# Streptomyces albus SSHG_03131 – TetR-family transcriptional regulator [D6AW66]

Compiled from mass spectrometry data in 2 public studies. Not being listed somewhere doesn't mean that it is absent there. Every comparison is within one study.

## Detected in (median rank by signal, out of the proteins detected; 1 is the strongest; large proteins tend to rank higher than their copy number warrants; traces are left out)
• cultured cells: #1400 of 2200 (1 study)

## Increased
• 1 copy of CYP119 vs control strain without CYP119, in Streptomyces albus cultures grown in test tubes for 1 day: 2.4× (n=6)
• 3 copies of CYP119 vs control strain without CYP119, in Streptomyces albus cultures grown in test tubes for 1 day: 2.4× (n=6)